# Bos taurus RPL35A – Large ribosomal subunit protein eL33

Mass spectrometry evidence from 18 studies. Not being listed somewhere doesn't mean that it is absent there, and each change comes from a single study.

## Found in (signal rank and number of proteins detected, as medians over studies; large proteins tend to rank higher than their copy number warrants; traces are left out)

  soft palate epithelial cells (Bos taurus with Foot-and-mouth disease virus): #150 of 2400 (1 study)
  submandibular gland: #280 of 3100 (1 study)
  endometrial epithelial cells: #360 of 1700 (1 study)
  MDBK cells: #580 of 3100 (1 study)
  MDBK cells (Bos taurus with Caprine alphaherpesvirus 1): #580 of 3100 (1 study)
  cumulus cells: #730 of 2100 (1 study)
  anterior pituitary: #1100 of 3800 (1 study)
  peripheral blood lymphocytes: #820 of 1900 (1 study)
  granulosa cells: #1400 of 4100 (1 study)
  blastocyst: #1200 of 2000 (1 study)
  testis: #1800 of 4400 (1 study)
  kidney: #2100 of 5200 (1 study)
  rumen epithelium: #1700 of 3000 (1 study)
  arcuate nucleus: #2800 of 4300 (1 study)

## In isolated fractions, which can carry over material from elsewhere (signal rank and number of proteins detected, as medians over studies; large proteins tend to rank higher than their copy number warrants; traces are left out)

  uterine fluid, extracellular vesicles: #250 of 1600 (2 studies, 200 to 300)
  endometrium, decellularized extracellular matrix: #400 of 1900 (1 study)
  ovarian cortex, decellularized extracellular matrix: #500 of 1900 (1 study)
  oviduct, decellularized extracellular matrix: #590 of 2500 (1 study)

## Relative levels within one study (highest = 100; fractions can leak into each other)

  endometrium decellularized extracellular matrix 100, ovarian cortex decellularized extracellular matrix 78, oviduct decellularized extracellular matrix 67, ovarian medulla decellularized extracellular matrix 40

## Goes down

  primary bovine myoblast lines derived from skeletal muscle and expanded in culture | conventional differentiation medium vs undifferentiated myoblasts in myoblast medium | 1.7x (n=2)

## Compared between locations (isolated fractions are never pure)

  insoluble fraction of lens cortex fiber cells from bovine lenses | outer cortex region 1 vs outer cortex region 2 | 3.4x higher (n=4)
  Bos taurus decellularized extracellular matrix | ovarian cortex vs ovarian medulla | 1.9x higher (n=10)